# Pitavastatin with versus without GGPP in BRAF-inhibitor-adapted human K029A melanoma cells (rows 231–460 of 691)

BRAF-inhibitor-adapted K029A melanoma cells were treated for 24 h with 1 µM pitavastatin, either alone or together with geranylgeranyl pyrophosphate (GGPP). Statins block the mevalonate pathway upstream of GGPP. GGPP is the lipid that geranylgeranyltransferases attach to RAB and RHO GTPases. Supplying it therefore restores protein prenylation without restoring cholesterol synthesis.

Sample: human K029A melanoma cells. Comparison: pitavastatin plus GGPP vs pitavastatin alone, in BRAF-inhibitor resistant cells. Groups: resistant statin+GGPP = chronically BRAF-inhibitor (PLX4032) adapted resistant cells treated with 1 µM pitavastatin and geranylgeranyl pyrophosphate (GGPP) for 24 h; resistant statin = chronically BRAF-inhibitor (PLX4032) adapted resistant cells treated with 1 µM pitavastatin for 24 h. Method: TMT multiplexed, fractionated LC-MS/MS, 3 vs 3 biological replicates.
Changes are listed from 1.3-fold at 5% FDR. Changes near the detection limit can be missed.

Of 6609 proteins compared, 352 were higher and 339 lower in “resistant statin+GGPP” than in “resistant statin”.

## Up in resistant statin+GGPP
Gene	Protein	Fold
CUEDC2	CUE domain-containing protein 2	1.6x
TUT1	Speckle targeted PIP5K1A-regulated poly(A) polymerase	1.6x
MAGEA3	Melanoma-associated antigen 3	1.6x
SQLE	Squalene monooxygenase	1.6x
KNL1	Outer kinetochore KNL1 complex subunit KNL1	1.6x
RAD51	DNA repair protein RAD51 homolog 1	1.6x
NUF2	Kinetochore protein Nuf2	1.6x
ESCO2	N-acetyltransferase ESCO2	1.6x
CENPE	Centromere-associated protein E	1.6x
CDCA5	Sororin	1.6x
TTLL4	Tubulin monoglutamylase TTLL4	1.6x
SH3BP4	SH3 domain-binding protein 4	1.6x
ACBD6	Acyl-CoA-binding domain-containing protein 6	1.6x
USP1	Ubiquitin carboxyl-terminal hydrolase 1	1.6x
MIS18BP1	Mis18-binding protein 1	1.6x
CLTB	Clathrin light chain B	1.6x
INCENP	Inner centromere protein	1.6x
DUSP6	Dual specificity protein phosphatase 6	1.6x
BRCA1	Breast cancer type 1 susceptibility protein	1.6x
CENPK	Centromere protein K	1.6x
CASP2	Caspase-2	1.6x
DNAAF2	Protein kintoun	1.6x
CNN3	Calponin-3	1.6x
MT1X	Metallothionein-1X	1.6x
DHFR	Dihydrofolate reductase	1.6x
CENPH	Centromere protein H	1.5x
ZNF91	Zinc finger protein 91	1.5x
TTF2	Transcription termination factor 2	1.5x
MCRIP2	MAPK regulated corepressor interacting protein 2	1.5x
SPART	Spartin	1.5x
TRHDE	Thyrotropin-releasing hormone-degrading ectoenzyme	1.5x
FBXL20	F-box and leucine-rich repeat protein 20, isoform CRA_a	1.5x
BNC2	Zinc finger protein basonuclin-2	1.5x
HJURP	Holliday junction recognition protein	1.5x
ATAD2	ATPase family AAA domain-containing protein 2	1.5x
UNG	Uracil-DNA glycosylase	1.5x
NUFIP1	FMR1-interacting protein NUFIP1	1.5x
TRIM44	Tripartite motif-containing protein 44	1.5x
RAB8A	Ras-related protein Rab-8A	1.5x
WDR76	WD repeat-containing protein 76	1.5x
TRIT1	tRNA dimethylallyltransferase	1.5x
CDC45	Cell division control protein 45 homolog	1.5x
CCND1	G1/S-specific cyclin-D1	1.5x
CDC25C	M-phase inducer phosphatase 3	1.5x
CDK4	Cyclin-dependent kinase 4	1.5x
CIP2A	Protein CIP2A	1.5x
C12orf45	NOP protein chaperone 1	1.5x
MISP	Mitotic interactor and substrate of PLK1	1.5x
FIGNL1	Fidgetin-like protein 1	1.5x
GTSF1	Family with sequence similarity 112, member B, isoform CRA_b	1.5x
NKIRAS1	NF-kappa-B inhibitor-interacting Ras-like protein 1	1.5x
RILPL2	RILP-like protein 2	1.5x
LIMA1	LIM domain and actin-binding protein 1	1.5x
POC5	Centrosomal protein POC5	1.5x
MPRIP	Myosin phosphatase Rho-interacting protein	1.5x
PRIM1	DNA primase small subunit	1.5x
MCM8	DNA helicase MCM8	1.5x
RPLP2	Large ribosomal subunit protein P2	1.5x
TMX2	Thioredoxin-related transmembrane protein 2	1.5x
XAGE1A	X antigen family member 1	1.5x
MB21D2	Nucleotidyltransferase MB21D2	1.5x
USP22	Ubiquitin carboxyl-terminal hydrolase 22	1.5x
ALKBH2	DNA oxidative demethylase ALKBH2	1.5x
RRM1	Ribonucleoside-diphosphate reductase large subunit	1.5x
PPP1R15B	Protein phosphatase 1 regulatory subunit 15B	1.5x
GINS2	DNA replication complex GINS protein PSF2	1.4x
AEBP2	Zinc finger protein AEBP2	1.4x
CDC123	Translation initiation factor eIF2 assembly protein	1.4x
NKX2-5	Homeobox protein Nkx-2.5	1.4x
TSEN15	tRNA-splicing endonuclease subunit Sen15	1.4x
TSR3	18S rRNA aminocarboxypropyltransferase	1.4x
RASAL2	Ras GTPase-activating protein nGAP	1.4x
CCNE2	G1/S-specific cyclin-E2	1.4x
CNN2	Calponin	1.4x
HMGCS1	Hydroxymethylglutaryl-CoA synthase, cytoplasmic	1.4x
ZNF703	Zinc finger protein 703	1.4x
UCK2	Uridine-cytidine kinase 2	1.4x
GINS4	DNA replication complex GINS protein SLD5	1.4x
CREG1	Cellular repressor of E1A-stimulated genes 1, isoform CRA_a	1.4x
FOXC2	Forkhead box protein C2	1.4x
STARD7	StAR-related lipid transfer protein 7, mitochondrial	1.4x
IFRD2	Interferon-related developmental regulator 2	1.4x
ZBTB24	Zinc finger and BTB domain-containing protein 24	1.4x
NEXN	Nexilin	1.4x
EIF1AD	Probable RNA-binding protein EIF1AD	1.4x
DIAPH3	Protein diaphanous homolog 3	1.4x
POLE3	DNA polymerase epsilon subunit 3	1.4x
ZNF507	ZNF507 protein	1.4x
SPC25	Kinetochore protein Spc25	1.4x
RAD51C	DNA repair protein RAD51 homolog 3	1.4x
DNAJC15	DnaJ homolog subfamily C member 15	1.4x
SDCCAG8	Serologically defined colon cancer antigen 8	1.4x
GNAI3	Guanine nucleotide-binding protein G(i) subunit alpha-3	1.4x
WBP2	WW domain-binding protein 2	1.4x
DTWD1	tRNA-uridine aminocarboxypropyltransferase 1	1.4x
RAP2B	Ras-related protein Rap-2b	1.4x
FIRRM	FIGNL1-interacting regulator of recombination and mitosis	1.4x
MSANTD3	Myb/SANT-like DNA-binding domain-containing protein 3	1.4x
TPRN	Taperin	1.4x
FTH1	Ferritin heavy chain	1.4x
POLE	DNA polymerase epsilon catalytic subunit A	1.4x
RMI1	RecQ-mediated genome instability protein 1	1.4x
GEMIN6	Gem-associated protein 6	1.4x
CLUH	Clustered mitochondria protein homolog	1.4x
MCMBP	Mini-chromosome maintenance complex-binding protein	1.4x
TIMM10	Mitochondrial import inner membrane translocase subunit Tim10	1.4x
TFAP2A	Transcription factor AP-2 alpha (Activating enhancer binding protein 2 alpha), isoform CRA_c	1.4x
ATAD5	ATPase family AAA domain-containing protein 5	1.4x
ZSCAN25	Zinc finger and SCAN domain-containing protein 25	1.4x
KIFC1	Kinesin-like protein KIFC1	1.4x
CNTLN	Centlein	1.4x
TTC31	Tetratricopeptide repeat protein 31	1.4x
IVNS1ABP	Influenza virus NS1A-binding protein	1.4x
CPAP	Centrosomal P4.1-associated protein	1.4x
KIF15	Kinesin-like protein KIF15	1.4x

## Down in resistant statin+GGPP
Gene	Protein	Fold
GNE	Bifunctional UDP-N-acetylglucosamine 2-epimerase/N-acetylmannosamine kinase	1.6x
NEFL	Neurofilament light polypeptide	1.6x
CSPG4	Chondroitin sulfate proteoglycan 4	1.6x
B4GALNT1	Beta-1,4 N-acetylgalactosaminyltransferase 1	1.6x
IREB2	Iron-responsive element-binding protein 2	1.6x
SNTB1	Beta-1-syntrophin	1.6x
ATP2B4	Plasma membrane calcium-transporting ATPase 4	1.6x
ALDH6A1	Methylmalonate-semialdehyde/malonate-semialdehyde dehydrogenase [acylating], mitochondrial	1.6x
DKK1	Dickkopf-related protein 1	1.6x
NRP1	Neuropilin-1	1.6x
FAM114A1	Protein NOXP20	1.6x
PGAP6	Post-GPI attachment to proteins factor 6	1.6x
PALM	Paralemmin-1	1.6x
PTMS	Parathymosin	1.6x
RABAC1	Prenylated Rab acceptor protein 1	1.6x
BACE2	Beta-secretase 2	1.6x
SASH1	SAM and SH3 domain-containing protein 1	1.6x
SLC38A10	Solute carrier family 38 member 10	1.6x
CAPS	Calcyphosin	1.6x
PC	Pyruvate carboxylase, mitochondrial	1.6x
IGSF3	Immunoglobulin superfamily member 3	1.6x
SEMA3C	Semaphorin-3C	1.6x
NEDD9	Enhancer of filamentation 1	1.6x
ADGRG6	Adhesion G-protein coupled receptor G6	1.6x
APOBEC3G	DNA dC->dU-editing enzyme APOBEC-3G	1.5x
CADM1	Cell adhesion molecule 1	1.5x
SLC38A2	Sodium-coupled neutral amino acid symporter 2	1.5x
B2M	Beta-2-microglobulin	1.5x
MYO1G	Unconventional myosin-Ig	1.5x
RERE	Arginine-glutamic acid dipeptide repeats protein	1.5x
SLC17A5	Sialin	1.5x
AKAP12	A-kinase anchor protein 12	1.5x
PRNP	Major prion protein	1.5x
NDRG1	Protein NDRG1	1.5x
CEMIP2	Cell surface hyaluronidase CEMIP2	1.5x
MVP	Major vault protein	1.5x
SEMA7A	Semaphorin-7A	1.5x
APOBEC3F	DNA dC->dU-editing enzyme APOBEC-3F	1.5x
PCMTD1	Protein-L-isoaspartate O-methyltransferase domain-containing protein 1	1.5x
JUP	Junction plakoglobin	1.5x
SEC14L2	SEC14-like protein 2	1.5x
NDUFA4	Cytochrome c oxidase subunit NDUFA4	1.5x
PLD3	5'-3' exonuclease PLD3	1.5x
MARCKS	Myristoylated alanine-rich C-kinase substrate	1.5x
EPHB4	Ephrin type-B receptor 4	1.5x
LRP1	Prolow-density lipoprotein receptor-related protein 1	1.5x
CAPN5	Calpain-5	1.5x
HSPA13	Heat shock 70 kDa protein 13	1.5x
B4GALT5	Beta-1,4-galactosyltransferase 5	1.5x
L1CAM	Neural cell adhesion molecule L1	1.5x
ICAM1	Intercellular adhesion molecule 1	1.5x
MELTF	Melanotransferrin	1.5x
SYTL5	Synaptotagmin-like protein 5	1.5x
AEBP1	Adipocyte enhancer-binding protein 1	1.5x
HLA-C	HLA class I histocompatibility antigen, C alpha chain	1.5x
HLA-F	HLA class I histocompatibility antigen, alpha chain F	1.5x
CD9	Tetraspanin	1.5x
ADD1	Alpha-adducin	1.5x
ITGA6	Integrin alpha-6	1.5x
FZD1	Frizzled-1	1.5x
DDAH2	Putative hydrolase DDAH2	1.5x
PTGFRN	Prostaglandin F2 receptor negative regulator	1.5x
ERBB2	Receptor tyrosine-protein kinase erbB-2	1.5x
PAPSS2	Bifunctional 3'-phosphoadenosine 5'-phosphosulfate synthase 2	1.5x
RAB11A	Ras-related protein Rab-11A	1.5x
SULT1A3	Sulfotransferase 1A3	1.5x
ZKSCAN1	Zinc finger protein with KRAB and SCAN domains 1	1.5x
RUBCN	Run domain Beclin-1-interacting and cysteine-rich domain-containing protein	1.5x
COL12A1	Collagen alpha-1(XII) chain	1.5x
PTPRA	Receptor-type tyrosine-protein phosphatase alpha	1.5x
MAN1B1	Endoplasmic reticulum mannosyl-oligosaccharide 1,2-alpha-mannosidase	1.5x
PLEKHG5	Pleckstrin homology domain-containing family G member 5	1.5x
ITGA1	Integrin alpha-1	1.5x
FAT1	Protocadherin Fat 1	1.4x
ADAM10	Disintegrin and metalloproteinase domain-containing protein 10	1.4x
PHF1	PHD finger protein 1	1.4x
SLC1A4	Neutral amino acid transporter A	1.4x
TMOD2	Tropomodulin-2	1.4x
SLC44A1	Choline transporter-like protein 1	1.4x
KMT5B	Histone-lysine N-methyltransferase KMT5B	1.4x
GJB1	Gap junction beta-1 protein	1.4x
FAM234A	Protein FAM234A	1.4x
RETREG1	Reticulophagy regulator 1	1.4x
ITGAV	Integrin alpha-V	1.4x
GSN	Gelsolin	1.4x
SPRY4	Protein sprouty homolog 4	1.4x
GOLGA7B	Golgin subfamily A member 7B	1.4x
HMGCL	Hydroxymethylglutaryl-CoA lyase, mitochondrial	1.4x
KRAS	GTPase KRas	1.4x
DLGAP4	Disks large-associated protein 4	1.4x
DGLUCY	D-glutamate cyclase, mitochondrial	1.4x
SOX10	Transcription factor SOX-10	1.4x
PET100	Protein PET100 homolog, mitochondrial	1.4x
RAB21	Ras-related protein Rab-21	1.4x
RNF13	E3 ubiquitin-protein ligase RNF13	1.4x
CRY1	Cryptochrome-1	1.4x
LRP10	Low-density lipoprotein receptor-related protein 10	1.4x
GPR143	G-protein coupled receptor 143	1.4x
DTNB	Dystrobrevin beta	1.4x
NHSL1	NHS-like protein 1	1.4x
MYO1E	Unconventional myosin-Ie	1.4x
ITPR2	Inositol 1,4,5-trisphosphate-gated calcium channel ITPR2	1.4x
COX6C	Cytochrome c oxidase subunit 6C	1.4x
KDM5B	Lysine-specific demethylase 5B	1.4x
PDLIM4	PDZ and LIM domain protein 4	1.4x
TAGLN3	Transgelin-3	1.4x
LAMC1	Laminin subunit gamma-1	1.4x
RP2	Protein XRP2	1.4x
ZCCHC24	Zinc finger CCHC domain-containing protein 24	1.4x
NHSL3	NHS-like protein 3	1.4x
ADGRE5	Adhesion G protein-coupled receptor E5	1.4x
HLA-B	HLA class I histocompatibility antigen, B alpha chain	1.4x
GTPBP2	GTP-binding protein 2	1.4x
CHST12	Carbohydrate sulfotransferase 12	1.4x
ERO1B	ERO1-like protein beta	1.4x